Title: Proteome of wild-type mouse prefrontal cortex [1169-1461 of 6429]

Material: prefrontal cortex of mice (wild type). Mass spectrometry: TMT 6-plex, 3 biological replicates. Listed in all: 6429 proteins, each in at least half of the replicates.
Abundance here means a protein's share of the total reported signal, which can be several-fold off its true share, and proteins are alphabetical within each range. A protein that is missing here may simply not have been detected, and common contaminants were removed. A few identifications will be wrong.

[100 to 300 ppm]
ATP-binding cassette sub-family E member 1 (Abce1); Abl interactor 2 (Abi2); Actin-binding LIM protein 1 (Ablim1); 3-ketoacyl-CoA thiolase A, peroxisomal (Acaa1a/Acaa1b); Acyl-coenzyme A thioesterase 9, mitochondrial (Acot9/Acot10); Medium-chain acyl-CoA ligase ACSF2, mitochondrial (Acsf2); Adenylate cyclase type 9 (Adcy9); Adhesion G protein-coupled receptor B1 (Adgrb1); Adhesion G protein-coupled receptor L3 (Adgrl3); Arf-GAP domain and FG repeat-containing protein 1 (Agfg1); AHNAK nucleoprotein (Ahnak); Activator of 90 kDa heat shock protein ATPase homolog 1 (Ahsa1).
Apical junction component 1 homolog (Ajm1); GTP:AMP phosphotransferase AK3, mitochondrial (Ak3); Adenylate kinase 4, mitochondrial (Ak4); Adenylate kinase isoenzyme 5 (Ak5); Aldehyde dehydrogenase X, mitochondrial (Aldh1b1); Aldehyde dehydrogenase family 3 member A2 (Aldh3a2); AMP deaminase 2 (Ampd2); Annexin A11 (Anxa11); AP-2 complex subunit sigma (Ap2s1); Apoptosis inhibitor 5 (Api5); ADP-ribosylation factor 5 (Arf5); Brefeldin A-inhibited guanine nucleotide-exchange protein 2 (Arfgef2).
Rho GTPase-activating protein 21 (Arhgap21); ADP-ribosylation factor-like protein 3 (Arl3); Actin-related protein 2/3 complex subunit 5 (Arpc5); Argininosuccinate synthase (Ass1); ATP synthase F(1) complex subunit epsilon, mitochondrial (Atp5f1e); ATP synthase F(0) complex subunit j, mitochondrial (Atp5mj); V-type proton ATPase subunit S1 (Atp6ap1); Breakpoint cluster region protein (Bcr); Biliverdin reductase A (Blvra); Phospholipid transfer protein C2CD2L (C2cd2l); Voltage-dependent N-type calcium channel subunit alpha-1B (Cacna1b); Cell adhesion molecule 1 (Cadm1).
Calretinin (Calb2); Calumenin (Calu); Calcium/calmodulin-dependent protein kinase kinase 1 (Camkk1); Calmodulin-regulated spectrin-associated protein 1 (Camsap1); Calmodulin-regulated spectrin-associated protein 2 (Camsap2); Cysteine--tRNA ligase, cytoplasmic (Cars1); Catalase (Cat); Chromobox protein homolog 3 (Cbx3); Girdin (Ccdc88a); Coiled-coil domain-containing protein 93 (Ccdc93); Leukocyte surface antigen CD47 (Cd47); Cadherin-13 (Cdh13).
Cyclin-dependent kinase-like 5 (Cdkl5); Charged multivesicular body protein 4b (Chmp4b); Calsyntenin-1 (Clstn1); COP9 signalosome complex subunit 3 (Cops3); COP9 signalosome complex subunit 5 (Cops5); COP9 signalosome complex subunit 6 (Cops6); Copine-4 (Cpne4); Cysteine-rich protein 2 (Crip2); Adapter molecule crk (Crk); Rootletin (Crocc); Casein kinase II subunit beta (Csnk2b); Cytochrome b5 type B (Cyb5b).
CYFIP-related Rac1 interactor A (Cyria); Disabled homolog 2-interacting protein (Dab2ip); Serine/threonine-protein kinase DCLK2 (Dclk2); D-dopachrome decarboxylase (Ddt); ATP-dependent RNA helicase DHX15 (Dhx15); DnaJ homolog subfamily B member 1 (Dnajb1); DnaJ homolog subfamily B member 4 (Dnajb4); Dedicator of cytokinesis protein 3 (Dock3); Dipeptidyl peptidase 3 (Dpp3); Cytoplasmic dynein 1 intermediate chain 1 (Dync1i1); 116 kDa U5 small nuclear ribonucleoprotein component (Eftud2); EH domain-containing protein 1 (Ehd1).
Eukaryotic translation initiation factor 2 subunit 1 (Eif2s1); Eukaryotic translation initiation factor 3 subunit B (Eif3b); Eukaryotic translation initiation factor 3 subunit L (Eif3l); Eukaryotic initiation factor 4A-I (Eif4a1); Eukaryotic translation initiation factor 4E (Eif4e); Eukaryotic translation initiation factor 4 gamma 1 (Eif4g1); Eukaryotic translation initiation factor 5 (Eif5); ELAV-like protein 4 (Elavl4); Enolase-phosphatase E1 (Enoph1); Ephrin type-A receptor 4 (Epha4); ELKS/Rab6-interacting/CAST family member 1 (Erc1); Endoplasmic reticulum resident protein 29 (Erp29).
Endoplasmic reticulum resident protein 44 (Erp44); Exocyst complex component 2 (Exoc2); Exocyst complex component 3 (Exoc3); Exocyst complex component 5 (Exoc5); Exocyst complex component 8 (Exoc8); Nuclease EXOG, mitochondrial (Exog); Ubiquitin-like FUBI-ribosomal protein eS30 fusion protein (Fau); F-box only protein 2 (Fbxo2); Ferrochelatase, mitochondrial (Fech); Fibrinogen alpha chain (Fga); Peptidyl-prolyl cis-trans isomerase FKBP3 (Fkbp3); Peptidyl-prolyl cis-trans isomerase FKBP8 (Fkbp8).
Far upstream element-binding protein 1 (Fubp1); FXYD domain-containing ion transport regulator 7 (Fxyd7); Cyclin-G-associated kinase (Gak); Trifunctional purine biosynthetic protein adenosine-3 (Gart); Glutamate--cysteine ligase catalytic subunit (Gclc); Ganglioside-induced differentiation-associated protein 1-like 1 (Gdap1l1); Glutathione hydrolase 7 (Ggt7); Glia maturation factor beta (Gmfb); Guanine nucleotide-binding protein G(i) subunit alpha-1 (Gnai1); Guanine nucleotide-binding protein G(s) subunit alpha isoforms XLas (Gnas); Guanine nucleotide-binding protein G(I)/G(S)/G(O) subunit gamma-3 (Gng3); COP9 signalosome complex subunit 1 (Gps1).
Glutamate receptor ionotropic, NMDA 2A (Grin2a); GRIP1-associated protein 1 (Gripap1); Beta-adrenergic receptor kinase 1 (Grk2); Metabotropic glutamate receptor 2 (Grm2); GrpE protein homolog 1, mitochondrial (Grpel1); Eukaryotic peptide chain release factor GTP-binding subunit ERF3A (Gspt1); Maleylacetoacetate isomerase (Gstz1); Guanylate cyclase soluble subunit beta-1 (Gucy1b1); Histone H1.3 (H1-3); Haloacid dehalogenase-like hydrolase domain-containing protein 2 (Hdhd2); HECT domain E3 ubiquitin protein ligase 4 (Hectd4); 3-hydroxyisobutyrate dehydrogenase, mitochondrial (Hibadh).
3-hydroxyisobutyryl-CoA hydrolase, mitochondrial (Hibch); Heme oxygenase 2 (Hmox2); Heterogeneous nuclear ribonucleoprotein A1 (Hnrnpa1); Heterogeneous nuclear ribonucleoprotein A/B (Hnrnpab); Heterogeneous nuclear ribonucleoprotein D-like (Hnrnpdl); Heterogeneous nuclear ribonucleoprotein L-like (Hnrnpll); Hemopexin (Hpx); Very-long-chain 3-oxoacyl-CoA reductase (Hsd17b12); Hyccin 2 (Hycc2); Interleukin enhancer-binding factor 2 (Ilf2); Interleukin enhancer-binding factor 3 (Ilf3); Protein IMPACT (Impact).
Inositol polyphosphate 1-phosphatase (Inpp1); Inositol polyphosphate-4-phosphatase type I A (Inpp4a); Importin-7 (Ipo7); IST1 homolog (Ist1); Calcium-activated potassium channel subunit alpha-1 (Kcnma1); Alpha-ketoglutarate dehydrogenase component 4 (Kgd4); KH domain-containing, RNA-binding, signal transduction-associated protein 1 (Khdrbs1); KH domain-containing, RNA-binding, signal transduction-associated protein 3 (Khdrbs3); Laminin subunit beta-2 (Lamb2); Laminin subunit gamma-1 (Lamc1); Leucine-rich repeat and immunoglobulin-like domain-containing nogo receptor-interacting protein 1 (Lingo1); LIM domain only 7 (Lmo7).
Alpha-2-macroglobulin receptor-associated protein (Lrpap1); Leucine-rich repeat-containing protein 47 (Lrrc47); Latexin (Lxn); Acyl-protein thioesterase 2 (Lypla2); Membrane-associated guanylate kinase, WW and PDZ domain-containing protein 1 (Magi1); Protein MAL2 (Mal2); MAP7 domain-containing protein 2 (Map7d2); Mitogen-activated protein kinase 3 (Mapk3); C-Jun-amino-terminal kinase-interacting protein 3 (Mapk8ip3); Microtubule-associated protein RP/EB family member 1 (Mapre1); S-adenosylmethionine synthase isoform type-2 (Mat2a); Methionine adenosyltransferase 2 subunit beta (Mat2b).
NADP-dependent malic enzyme (Me1); Methylmalonyl-CoA mutase, mitochondrial (Mmut); Myelin-oligodendrocyte glycoprotein (Mog); Mannose-6-phosphate isomerase (Mpi); Ras-related protein M-Ras (Mras); Myocardin-related transcription factor B (Mrtfb); Mitochondrial carrier homolog 2 (Mtch2); Murinoglobulin-1 (Mug1); Myosin-11 (Myh11); N-alpha-acetyltransferase 15, NatA auxiliary subunit (Naa15); NCK-interacting protein with SH3 domain (Nckipsd); Neuronal calcium sensor 1 (Ncs1).
NADH dehydrogenase [ubiquinone] 1 alpha subcomplex subunit 6 (Ndufa6); NADH dehydrogenase [ubiquinone] 1 alpha subcomplex assembly factor 2 (Ndufaf2); NADH dehydrogenase [ubiquinone] 1 beta subcomplex subunit 6 (Ndufb6); NADH dehydrogenase [ubiquinone] 1 beta subcomplex subunit 9 (Ndufb9); NADH dehydrogenase [ubiquinone] 1 subunit C2 (Ndufc2); Cysteine desulfurase (Nfs1); Neuroligin-2 (Nlgn2); BOS complex subunit NOMO1 (Nomo1); GTPase NRas (Nras); 5'-nucleotidase domain-containing protein 3 (Nt5dc3); BDNF/NT-3 growth factors receptor (Ntrk2); NACHT and WD repeat domain-containing protein 2 (Nwd2).
OCIA domain-containing protein 2 (Ociad2); Bifunctional phosphoribosylaminoimidazole carboxylase/phosphoribosylaminoimidazole succinocarboxamide synthetase (Paics); Phosphoenolpyruvate carboxykinase [GTP], mitochondrial (Pck2); 28 kDa heat- and acid-stable phosphoprotein (Pdap1); Dual specificity calcium/calmodulin-dependent 3',5'-cyclic nucleotide phosphodiesterase 1A (Pde1a); Dual specificity calcium/calmodulin-dependent 3',5'-cyclic nucleotide phosphodiesterase 1B (Pde1b); PEX5-related protein (Pex5l); Prefoldin subunit 6 (Pfdn6); 6-phosphogluconolactonase (Pgls); Glycerol-3-phosphate phosphatase (Pgp); Membrane-associated progesterone receptor component 1 (Pgrmc1); 14 kDa phosphohistidine phosphatase (Phpt1).
Phosphatidylinositol 5-phosphate 4-kinase type-2 alpha (Pip4k2a); Phosphatidylinositol 5-phosphate 4-kinase type-2 gamma (Pip4k2c); Membrane-associated phosphatidylinositol transfer protein 2 (Pitpnm2); Presequence protease, mitochondrial (Pitrm1); Inactive phospholipase C-like protein 2 (Plcl2); Pyridoxal phosphate homeostasis protein (Plpbp); Mitochondrial-processing peptidase subunit alpha (Pmpca); Peptidyl-prolyl cis-trans isomerase F, mitochondrial (Ppif); Peroxiredoxin-4 (Prdx4); Prolyl endopeptidase-like (Prepl); Protein kinase C delta type (Prkcd); Ribose-phosphate pyrophosphokinase 1 (Prps1).
Protein PRRC2C (Prrc2c); Proline-rich transmembrane protein 2 (Prrt2); Peroxiredoxin-like 2A (Prxl2a); Proteasome subunit alpha type-2 (Psma2); Proteasome subunit beta type-2 (Psmb2); Proteasome subunit beta type-5 (Psmb5); 26S proteasome non-ATPase regulatory subunit 14 (Psmd14); Proteasome activator complex subunit 1 (Psme1); Prostaglandin E synthase 3 (Ptges3); Parathymosin (Ptms); Phosphatidylglycerophosphatase and protein-tyrosine phosphatase 1 (Ptpmt1); Pyrroline-5-carboxylate reductase 2 (Pycr2).
Ran-specific GTPase-activating protein (Ranbp1); Rap guanine nucleotide exchange factor 4 (Rapgef4); Arginine--tRNA ligase, cytoplasmic (Rars1); Ras-specific guanine nucleotide-releasing factor 2 (Rasgrf2); Histone-binding protein RBBP4 (Rbbp4); Reticulocalbin-2 (Rcn2); RIMS-binding protein 2 (Rimbp2); mRNA cap guanine-N(7) methyltransferase (Rnmt); Large ribosomal subunit protein eL13 (Rpl13); Large ribosomal subunit protein eL15 (Rpl15); Large ribosomal subunit protein uL24 (Rpl26); Large ribosomal subunit protein eL36 (Rpl36).
Small ribosomal subunit protein uS9 (Rps16); Small ribosomal subunit protein uS13 (Rps18); Small ribosomal subunit protein eS24 (Rps24); Small ribosomal subunit protein eS26 (Rps26); Small ribosomal subunit protein eS7 (Rps7); Small ribosomal subunit protein uS2 (Rpsa); RuvB-like 2 (Ruvbl2); Phosphatidylinositol-3-phosphatase SAC1 (Sacm1l); Sacsin (Sacs); Small COPII coat GTPase SAR1A (Sar1a); Secretory carrier-associated membrane protein 5 (Scamp5); Saccharopine dehydrogenase-like oxidoreductase (Sccpdh).
Protein SET (Set); Splicing factor 3A subunit 1 (Sf3a1); Splicing factor 3B subunit 1 (Sf3b1); Splicing factor 3B subunit 2 (Sf3b2); SH3 domain-containing kinase-binding protein 1 (Sh3kbp1); Solute carrier family 12 member 2 (Slc12a2); Long-chain fatty acid transport protein 4 (Slc27a4); Vesicular inhibitory amino acid transporter (Slc32a1); Zinc transporter ZIP10 (Slc39a10); Sodium-dependent neutral amino acid transporter SLC6A17 (Slc6a17); Stromal membrane-associated protein 1 (Smap1); Stromal membrane-associated protein 2 (Smap2).
Syntaphilin (Snph); U1 small nuclear ribonucleoprotein A (Snrpa); SPARC-like protein 1 (Sparcl1); Cytospin-B (Specc1); Proto-oncogene tyrosine-protein kinase Src (Src); Serine/arginine-rich splicing factor 1 (Srsf1); Serine/arginine-rich splicing factor 4 (Srsf4); Syntaxin-12 (Stx12); Syntaxin-binding protein 5 (Stxbp5); Synaptotagmin-12 (Syt12); TAR DNA-binding protein 43 (Tardbp); Threonine--tRNA ligase 2, cytoplasmic (Tars3).
Tectonin beta-propeller repeat-containing protein 1 (Tecpr1); TFG protein (Tfg); Transferrin receptor protein 1 (Tfrc); Thyroid hormone receptor-associated protein 3 (Thrap3); Mitochondrial import inner membrane translocase subunit Tim13 (Timm13); Cell cycle control protein 50A (Tmem30a); Protein disulfide-isomerase TMX3 (Tmx3); Toll-interacting protein (Tollip); Mitochondrial import receptor subunit TOM34 (Tomm34); Trafficking protein particle complex 8 (Trappc8); Tetraspanin-7 (Tspan7); Thioredoxin-like protein 1 (Txnl1).
SUMO-activating enzyme subunit 2 (Uba2); Ubiquitin-associated protein 2-like (Ubap2l); Ubiquitin-protein ligase E3A (Ube3a); Ubiquitin domain-containing protein UBFD1 (Ubfd1); UDP-glucose:glycoprotein glucosyltransferase 1 (Uggt1); Ubiquitin carboxyl-terminal hydrolase 15 (Usp15); Versican core protein (Vcan); Intermembrane lipid transfer protein VPS13A (Vps13a); Vacuolar protein sorting-associated protein 26B (Vps26b); Vacuolar protein sorting-associated protein VTA1 homolog (Vta1); von Willebrand factor A domain-containing protein 8 (Vwa8); WW domain-binding protein 2 (Wbp2).
WD repeat-containing protein 37 (Wdr37); Serine/threonine-protein kinase WNK2 (Wnk2); Exportin-1 (Xpo1); Exportin-7 (Xpo7); Synaptobrevin homolog YKT6 (Ykt6).